## Os02g0554300 protein (Os02g0554300), Oryza sativa

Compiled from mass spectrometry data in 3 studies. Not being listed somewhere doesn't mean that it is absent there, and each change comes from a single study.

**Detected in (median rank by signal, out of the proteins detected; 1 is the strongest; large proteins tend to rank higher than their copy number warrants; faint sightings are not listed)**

leaf | rank 2400 of 7500 (3 studies, 2200 to 2700)
seed | rank 3900 of 6000 (1 study)

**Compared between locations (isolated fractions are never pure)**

seed vs leaf — Oryza sativa — 2.5x lower (n=3)